# CD630_21070 Xanthine/uracil/thiamine/ascorbate permease family protein in Clostridioides difficile

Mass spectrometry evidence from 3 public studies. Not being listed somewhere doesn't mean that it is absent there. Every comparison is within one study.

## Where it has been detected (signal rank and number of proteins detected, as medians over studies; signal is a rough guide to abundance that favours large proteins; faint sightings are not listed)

cultured cells (Clostridioides difficile with Agathobacter rectalis) — no. 910 of 1700 (1 study)
cultured cells — no. 940 of 1600 (3 studies, 550 to 1200)

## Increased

co-culture with Agathobacter rectalis vs mono-culture, in Clostridioides difficile 630 grown anaerobically in mGAM medium: 1.7x (n=4)